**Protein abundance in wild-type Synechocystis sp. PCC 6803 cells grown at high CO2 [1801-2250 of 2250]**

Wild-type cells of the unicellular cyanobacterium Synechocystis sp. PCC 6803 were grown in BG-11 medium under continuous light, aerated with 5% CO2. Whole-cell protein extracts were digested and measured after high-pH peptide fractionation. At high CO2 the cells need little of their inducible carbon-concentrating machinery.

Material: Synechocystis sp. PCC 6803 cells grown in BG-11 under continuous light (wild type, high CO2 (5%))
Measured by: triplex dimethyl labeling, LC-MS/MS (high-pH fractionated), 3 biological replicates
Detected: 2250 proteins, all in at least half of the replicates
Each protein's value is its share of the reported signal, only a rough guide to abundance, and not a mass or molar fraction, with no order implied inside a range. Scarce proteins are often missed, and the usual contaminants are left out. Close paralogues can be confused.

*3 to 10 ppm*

| gene or accession | description |
| --- | --- |
| ackA | Acetate kinase |
| ccsA | Cytochrome c biogenesis protein CcsA |
| desC | sn-1 stearoyl-lipid 9-desaturase |
| dfa2 | Putative diflavin flavoprotein A 2 |
| dnaB | Replicative DNA helicase DnaB |
| dnaJ2 | Chaperone protein DnaJ 2 |
| folP | Dihydropteroate synthase |
| gdmH | Guanidine hydrolase |
| ggt | Glutathione hydrolase proenzyme |
| ghaB | Guanidine hydrolase-activating protein B |
| isiB | Flavodoxin |
| ispD | 2-C-methyl-D-erythritol 4-phosphate cytidylyltransferase |
| lepB1 | Probable signal peptidase I-1 |
| ligA | DNA ligase |
| miaB | tRNA-2-methylthio-N(6)-dimethylallyladenosine synthase |
| mnmA | tRNA-specific 2-thiouridylase MnmA |
| moaC/mobA | Molybdenum cofactor biosynthesis bifunctional protein |
| murB | UDP-N-acetylenolpyruvoylglucosamine reductase |
| murG | UDP-N-acetylglucosamine--N-acetylmuramyl-(pentapeptide) pyrophosphoryl-undecaprenol N-acetylglucosamine transferase |
| mutS | DNA mismatch repair protein MutS |
| nadK2 | NAD kinase 2 |
| Norf7 | micro protein |
| nth | Endonuclease III |
| parC | DNA topoisomerase 4 subunit A |
| pfkA2 | ATP-dependent 6-phosphofructokinase 2 |
| phaC | Poly(3-hydroxyalkanoate) polymerase subunit PhaC |
| polA | DNA polymerase I |
| prmC | Release factor glutamine methyltransferase |
| pta | Phosphate acetyltransferase |
| queE | 7-carboxy-7-deazaguanine synthase |
| rbpA | Putative RNA-binding protein RbpA |
| rcp1 | Response regulator Rcp1 |
| ribD | Riboflavin biosynthesis protein RibD |
| rlpA | Probable endolytic peptidoglycan transglycosylase RlpA |
| rnc1 | Ribonuclease 3 1 |
| rnc2 | Ribonuclease 3 2 |
| rsgA | Small ribosomal subunit biogenesis GTPase RsgA |
| rsmE | Ribosomal RNA small subunit methyltransferase E |
| sll0027 | NADH dehydrogenase subunit 4 (involved in constitutive, low affinity CO2 uptake) |
| sll0182 | Uncharacterized ABC transporter ATP-binding protein sll0182 |
| sll0198 | Sll0198 protein |
| sll0205 | Sll0205 protein |
| sll0237 | unknown protein |
| sll0283 | Sll0283 protein |
| sll0286 | Uncharacterized N-acetyltransferase ycf52-like |
| sll0296 | Unidentified open reading frame |
| sll0306 | RNA polymerase group 2 sigma factor |
| sll0312 | probable oligopeptides ABC transporter permease protein |
| sll0337 | phosphate sensor, two-component sensor histidine kinase |
| sll0376 | unknown protein |
| sll0406 | unknown protein |
| sll0412 | UPF0754 thylakoid membrane protein sll0412 |
| sll0498 | Sll0498 protein |
| sll0505 | hypothetical protein |
| sll0507 | probable cation transporter |
| sll0549 | Sll0549 protein |
| sll0572 | Sll0572 protein |
| sll0703 | unknown protein |
| sll0709 | putative endonuclease |
| sll0737 | Sll0737 protein |
| sll0744 | Sll0744 protein |
| sll0766 | UPF0758 protein sll0766 |
| sll0803 | Sll0803 protein |
| sll0860 | Sll0860 protein |
| sll0871 | Sll0871 protein |
| sll0905 | Nucleoside triphosphate pyrophosphatase |
| sll0914 | unknown protein |
| sll0933 | Sll0933 protein |
| sll1004 | Sll1004 protein |
| sll1005 | MazG protein homolog |
| sll1041 | similar to sulfate transport ATP-binding protein CysA |
| sll1124 | two-component sensor histidine kinase, phytochrome-like protein |
| sll1135 | unknown protein |
| sll1160 | Sll1160 protein |
| sll1166 | Sll1166 protein |
| sll1174 | unknown protein |
| sll1189 | glycolate oxidase subunit GlcE |
| sll1193 | Sll1193 protein |
| sll1220 | putative diaphorase subunit of the bidirectional hydrogenase |
| sll1263 | Uncharacterized transporter sll1263 |
| sll1274 | Sll1274 protein |
| sll1276 | ATP-binding protein of ABC transporter |
| sll1329 | inositol monophosphate family protein |
| sll1344 | unknown protein |
| sll1350 | Sll1350 protein |
| sll1354 | single-strand-DNA-specific exonuclease RecJ |
| sll1365 | unknown protein |
| sll1395 | dTDP-6-deoxy-L-mannose-dehydrogenase |
| sll1429 | unknown protein |
| sll1442 | Sll1442 protein |
| sll1469 | Sll1469 protein |
| sll1475 | a part of phytochrome-like sensor histidine kinase gene (disrupted by insertion of IS) |
| sll1515 | glutamine synthetase inactivating factor IF17 |
| sll1527 | unknown protein |
| sll1534 | probable glycosyltransferase |
| sll1541 | Apocarotenoid-15,15'-oxygenase |
| sll1549 | salt-enhanced periplasmic protein |
| sll1592 | two-component response regulator NarL subfamily |
| sll1608 | Sll1608 protein |
| sll1624 | two-component response regulator |
| sll1672 | two-component hybrid sensor and regulator |
| sll1673 | two-component response regulator |
| sll1699 | oligopeptide-binding protein of oligopeptide ABC transporter |
| sll1708 | two-component response regulator NarL subfamily |
| sll1714 | unknown protein |
| sll1752 | Sll1752 protein |
| sll1766 | Uncharacterized protein sll1766 |
| sll1831 | glycolate oxidase subunit, (Fe-S)protein |
| sll1853 | unknown protein |
| sll1878 | iron(III)-transport ATP-binding protein |
| sll1879 | Ycf55-like protein |
| sll1900 | acetyltransferase |
| sll1915 | Sll1915 protein |
| sll1926 | Sll1926 protein |
| sll1934 | Sll1934 protein |
| sll1959 | probable inositol monophosphatase |
| sll1968 | photomixotrophic growth related protein, PmgA |
| sll5035 | transcriptional regulatory protein ArsR family |
| sll5042 | probable sulfotransferase |
| sll7003 | plasmid stability protein |
| sll7030 | Sll7030 protein |
| sll7089 | unknown protein |
| sll8001 | Sll8001 protein |
| sll8012 | unknown protein |
| slr0019 | unknown protein |
| slr0022 | Slr0022 protein |
| slr0031 | Slr0031 protein |
| slr0061 | unknown protein |
| slr0064 | Putative RNA methyltransferase slr0064 |
| slr0091 | aldehyde dehydrogenase |
| slr0104 | Uncharacterized protein slr0104 |
| slr0222 | two-component hybrid sensor and regulator |
| slr0236 | similar to glutathione S-transferase |
| slr0239 | precorrin-4 C11-methyltransferase |
| slr0262 | unknown protein |
| slr0294 | unknown protein |
| slr0300 | Slr0300 protein |
| slr0306 | unknown protein |
| slr0323 | putative alpha-mannosidase |
| slr0345 | unknown protein |
| slr0373 | Slr0373 protein |
| slr0383 | Slr0383 protein |
| slr0392 | unknown protein |
| slr0401 | periplasmic polyamine-binding protein of ABC transporter |
| slr0454 | RND multidrug efflux transporter |
| slr0468 | unknown protein |
| slr0480 | hypothetical protein YCF46 |
| slr0482 | unknown protein |
| slr0493 | similar to mannose-1-phosphate guanylyltransferase |
| slr0522 | unknown protein |
| slr0590 | Slr0590 protein |
| slr0640 | two-component sensor histidine kinase |
| slr0655 | Slr0655 protein |
| slr0658 | unknown protein |
| slr0664 | Slr0664 protein |
| slr0666 | unknown protein |
| slr0688 | Slr0688 protein |
| slr0727 | unknown protein |
| slr0765 | Slr0765 protein |
| slr0836 | dTDP-glucose 4,6-dehydratase |
| slr0842 | Slr0842 protein |
| slr0867 | unknown protein |
| slr0870 | Slr0870 protein |
| slr0882 | Slr0882 protein |
| slr0885 | Slr0885 protein |
| slr0895 | transcriptional regulator |
| slr0920 | mutator MutT protein |
| slr0935 | Slr0935 protein |
| slr0967 | Slr0967 protein |
| slr0969 | precorrin methylase |
| slr1032 | unknown protein |
| slr1033 | unknown protein |
| slr1037 | two-component response regulator CheY subfamily |
| slr1056 | unknown protein |
| slr1065 | probable glycosyltransferase |
| slr1070 | unknown protein |
| slr1072 | GDP-D-mannose dehydratase |
| slr1073 | unknown protein |
| slr1077 | probable glycosyltransferase |
| slr1083 | Slr1083 protein |
| slr1095 | Slr1095 protein |
| slr1125 | probable glucosyl transferase |
| slr1142 | Slr1142 protein |
| slr1183 | Slr1183 protein |
| slr1200 | urea transport system permease protein |
| slr1203 | Slr1203 protein |
| slr1210 | unknown protein |
| slr1243 | unknown protein |
| slr1271 | probable UDP-N-acetyl-D-mannosaminuronic acid transferase |
| slr1336 | Ca(2+)/H(+) antiporter |
| slr1393 | phytochrome-like protein, two-component sensor histidine kinase |
| slr1395 | Slr1395 protein |
| slr1397 | unknown protein |
| slr1398 | unknown protein |
| slr1411 | Putative nickel insertion protein |
| slr1413 | Slr1413 protein |
| slr1414 | two-component sensor histidine kinase |
| slr1493 | Slr1493 protein |
| slr1515 | putative membrane protein required for bicarbonate uptake |
| slr1563 | Probable ketoamine kinase slr1563 |
| slr1564 | group 3 RNA polymerase sigma factor |
| slr1583 | Slr1583 protein |
| slr1588 | two-component transcription regulator |
| slr1660 | Slr1660 protein |
| slr1687 | Slr1687 protein |
| slr1721 | Slr1721 protein |
| slr1799 | Slr1799 protein |
| slr1812 | Slr1812 protein |
| slr1815 | Slr1815 protein |
| slr1851 | Uncharacterized protein slr1851 |
| slr1880 | Slr1880 protein |
| slr1885 | bis(5'-nucleosyl)-tetraphosphatase (symmetrical) |
| slr1910 | probable N-acetylmuramoyl-L-alanine amidase |
| slr1912 | putative PP2C-type protein phosphatase |
| slr1929 | type 4 pilin-like protein |
| slr1939 | unknown protein |
| slr1946 | Slr1946 protein |
| slr1959 | unknown protein |
| slr1998 | Slr1998 protein |
| slr2013 | Slr2013 protein |
| slr2016 | type 4 pilin-like protein, essential for motility |
| slr2043 | zinc transport system substrate-binding protein |
| slr2047 | PhoH-like protein |
| slr2052 | Slr2052 protein |
| slr2060 | Slr2060 protein |
| slr2080 | Slr2080 protein |
| slr2082 | cytochrome c oxidase subunit I |
| slr2121 | Kynurenine formamidase |
| slr5018 | Slr5018 protein |
| slr5058 | Slr5058 protein |
| slr5110 | unknown protein |
| slr6011 | probable nuclease |
| slr6016 | unknown protein |
| slr6040 | two-component response regulator |
| slr6050 | site-specific DNA-methyltransferase (adenine-specific) |
| slr6095 | type I restriction-modification system, M subunit (fragment) |
| slr7094 | Slr7094 protein |
| slr8023 | probable esterase |
| slr8026 | transcriptional regulatory protein MarR family |
| spkF | Serine/threonine-protein kinase F |
| ssl0259 | UPF0150 protein ssl0259 |
| ssl1255 | UPF0175 protein ssl1255 |
| ssl1326 | unknown protein |
| ssl1792 | Ssl1792 protein |
| ssl5065 | unknown protein |
| ssl7038 | Ssl7038 protein |
| ssl8003 | unknown protein |
| ssr1041 | Ssr1041 protein |
| ssr1260 | hypothetical protein |
| ssr1391 | Ssr1391 protein |
| ssr1407 | Ssr1407 protein |
| ssr1473 | hypothetical protein |
| ssr1562 | Ssr1562 protein |
| ssr2962 | Ssr2962 protein |
| ssr3571 | Antitoxin |
| ssr5106 | Ssr5106 protein |
| ssr8013 | Ssr8013 protein |
| ssr9004 | hypothetical protein |
| surE | 5'-nucleotidase SurE |
| truA | tRNA pseudouridine synthase A |

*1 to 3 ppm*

| gene or accession | name |
| --- | --- |
| ccmN | Carboxysome assembly protein CcmN |
| chlB | Light-independent protochlorophyllide reductase subunit B |
| chlN | Light-independent protochlorophyllide reductase subunit N |
| cimA | (R)-citramalate synthase |
| cmpD | Bicarbonate transport ATP-binding protein CmpD |
| cobQ | Cobyric acid synthase |
| cph1 | Phytochrome-like protein Cph1 |
| cph2 | Phytochrome-like protein cph2 |
| cry | Cryptochrome DASH |
| ctaD | Cytochrome c oxidase subunit 1 |
| cysE | Serine acetyltransferase |
| dnaA | Chromosomal replication initiator protein DnaA |
| fni | Isopentenyl-diphosphate delta-isomerase |
| mnmG | tRNA uridine 5-carboxymethylaminomethyl modification enzyme MnmG |
| murI | Glutamate racemase |
| nhaS5 | Na(+)/H(+) antiporter NhaS5 |
| pma1 | Cation-transporting ATPase pma1 |
| recG | ATP-dependent DNA helicase RecG |
| ribF | Bifunctional riboflavin kinase/FMN adenylyltransferase |
| rlmN | Probable dual-specificity RNA methyltransferase RlmN |
| ruvA | Holliday junction branch migration complex subunit RuvA |
| sll0021 | probable exonuclease |
| sll0045 | sucrose phosphate synthase |
| sll0071 | Sll0071 protein |
| sll0085 | unknown protein |
| sll0154 | Putative gluconeogenesis factor |
| sll0175 | Putative ORF1 |
| sll0178 | Sll0178 protein |
| sll0243 | unknown protein |
| sll0263 | unknown protein |
| sll0300 | riboflavin synthase alpha chain |
| sll0321 | unknown protein |
| sll0424 | Sll0424 protein |
| sll0444 | unknown protein |
| sll0449 | unknown protein |
| sll0525 | Sll0525 protein |
| sll0528 | Putative zinc metalloprotease sll0528 |
| sll0546 | Uncharacterized protein sll0546 |
| sll0556 | Na+/H+ antiporter |
| sll0639 | Sll0639 protein |
| sll0662 | 4Fe-4S type iron-sulfur protein |
| sll0681 | phosphate transport system permease protein PstC homolog |
| sll0729 | probable DNA methyltransferase |
| sll0823 | probable succinate dehydrogenase iron-sulfur protein |
| sll0832 | Sll0832 protein |
| sll0833 | probable oligopeptides ABC transporter permease protein |
| sll0980 | unknown protein |
| sll0994 | Sll0994 protein |
| sll1061 | unknown protein |
| sll1155 | Sll1155 protein |
| sll1225 | unknown protein |
| sll1228 | two-component hybrid sensor and regulator |
| sll1229 | two-component hybrid sensor and regulator |
| sll1318 | Sll1318 protein |
| sll1340 | Sll1340 protein |
| sll1377 | Beta-monoglucosyldiacylglycerol synthase |
| sll1386 | Sll1386 protein |
| sll1392 | transcriptional regulator |
| sll1396 | unknown protein |
| sll1462 | putative hydrogenase expression/formation protein HypE |
| sll1477 | Sll1477 protein |
| sll1531 | unknown protein |
| sll1547 | Putative pre-16S rRNA nuclease |
| sll1632 | Sll1632 protein |
| sll1640 | Sll1640 protein |
| sll1658 | Sll1658 protein |
| sll1687 | unknown protein |
| sll1689 | group2 RNA polymerase sigma factor SigE |
| sll1715 | 23S rRNA-specific endonuclease VapC20 |
| sll1730 | unknown protein |
| sll1858 | unknown protein |
| sll1869 | probable dioxygenase, Rieske iron-sulfur component |
| sll1925 | Sll1925 protein |
| sll1946 | Sll1946 protein |
| sll2003 | Sll2003 protein |
| sll2012 | group2 RNA polymerase sigma factor SigD |
| sll5002 | unknown protein |
| sll5048 | probable glycosyltransferase |
| sll7033 | Sll7033 protein |
| sll7077 | Sll7077 protein |
| slr0016 | Slr0016 protein |
| slr0060 | unknown protein |
| slr0081 | two-component response regulator OmpR subfamily |
| slr0211 | Slr0211 protein |
| slr0240 | transcriptional regulator |
| slr0270 | Uncharacterized protein slr0270 |
| slr0317 | Slr0317 protein |
| slr0320 | Slr0320 protein |
| slr0327 | iron(III) ABC transporter, permease protein |
| slr0329 | glucokinase |
| slr0358 | unknown protein |
| slr0364 | Slr0364 protein |
| slr0387 | cysteine desulfurase NifS |
| slr0388 | Slr0388 protein |
| slr0421 | unknown protein |
| slr0445 | Slr0445 protein |
| slr0446 | DNA polymerase III delta subunit |
| slr0479 | Slr0479 protein |
| slr0505 | Slr0505 protein |
| slr0514 | unknown protein |
| slr0580 | aluminum resistance protein homolog |
| slr0602 | unknown protein |
| slr0617 | unknown protein |
| slr0656 | Slr0656 protein |
| slr0724 | HtaR suppressor protein homolog |
| slr0730 | Slr0730 protein |
| slr0786 | Methionine aminopeptidase B |
| slr0829 | unknown protein |
| slr0864 | ATP-binding protein of ABC transporter |
| slr0887 | Slr0887 protein |
| slr0913 | unknown protein |
| slr0950 | hemolysin-like protein |
| slr0960 | unknown protein |
| slr0981 | Slr0981 protein |
| slr1052 | Slr1052 protein |
| slr1084 | unknown protein |
| slr1085 | probable glycosyltransferase |
| slr1114 | Slr1114 protein |
| slr1115 | probable methyltransferase |
| slr1169 | unknown protein |
| slr1396 | unknown protein |
| slr1440 | Slr1440 protein |
| slr1492 | iron(III) dicitrate transport system substrate-binding protein |
| slr1503 | Slr1503 protein |
| slr1508 | probable glycosyltransferase |
| slr1608 | Uncharacterized protein slr1608 |
| slr1636 | unknown protein |
| slr1638 | Slr1638 protein |
| slr1664 | Slr1664 protein |
| slr1708 | probable peptidase |
| slr1738 | transcription regulator Fur family |
| slr1870 | Slr1870 protein |
| slr1875 | Uncharacterized protein slr1875 |
| slr1888 | 4-hydroxybutyrate coenzyme A transferase. |
| slr1913 | Slr1913 protein |
| slr1914 | Slr1914 protein |
| slr1991 | adenylate cyclase |
| slr2019 | ATP-binding protein of ABC transporter |
| slr2042 | Uncharacterized protein slr2042 |
| slr2099 | two-component hybrid sensor and regulator |
| slr2127 | Slr2127 protein |
| slr5124 | Slr5124 protein |
| slr5127 | unknown protein |
| slr6034 | cytidine deaminase |
| slr6043 | probable cation efflux system protein, czcA homolog |
| slr6107 | Slr6107 protein |
| ssl0511 | Ssl0511 protein |
| ssr1552 | hypothetical protein |
| ssr2422 | Thylakoid membrane protein ssr2422 |
| ssr7040 | probable cell growth regulatory protein |
| truB | tRNA pseudouridine synthase B |
| ureF | Urease accessory protein UreF |
| uvrA | UvrABC system protein A |

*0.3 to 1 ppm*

| gene or accession | description |
| --- | --- |
| cmpR | HTH-type transcriptional activator CmpR |
| coaBC | Coenzyme A biosynthesis bifunctional protein CoaBC |
| cofH | 5-amino-6-(D-ribitylamino)uracil--L-tyrosine 4-hydroxyphenyl transferase |
| dnaE-N | DNA polymerase III subunit alpha |
| hrcA | Heat-inducible transcription repressor HrcA |
| menD | 2-succinyl-5-enolpyruvyl-6-hydroxy-3-cyclohexene-1-carboxylate synthase |
| sll0294 | Sll0294 protein |
| sll0380 | probable glycosyltransferase |
| sll0448 | unknown protein |
| sll0485 | two-component response regulator NarL subfamily |
| sll0910 | unknown protein |
| sll1167 | unknown protein |
| sll1409 | ferrichrome-iron receptor |
| sll1516 | Sll1516 protein |
| sll1634 | Sll1634 protein |
| sll1662 | probable prephenate dehydratase |
| sll1677 | similar to spore maturation protein B |
| sll1882 | unknown protein |
| sll7062 | unknown protein |
| slr0120 | probable tRNA/rRNA methyltransferase |
| slr0152 | serine/threonine protein kinase |
| slr0862 | probable sugar kinase |
| slr0880 | similar to fibronectin binding protein |
| slr1162 | unknown protein |
| slr1290 | Uncharacterized protein slr1290 |
| slr1566 | Slr1566 protein |
| slr1634 | Slr1634 protein |
| slr1710 | penicillin-binding protein |
| slr1778 | unknown protein |
| slr2098 | two-component hybrid sensor and regulator |
| slr5023 | Slr5023 protein |
| slr6015 | unknown protein |
| slr6057 | Slr6057 protein |
| slr9102 | unknown protein |
| smc | Chromosome partition protein Smc |

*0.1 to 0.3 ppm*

| gene | description |
| --- | --- |
| rpmH | Large ribosomal subunit protein bL34 |
| slr1575 | probable potassium efflux system |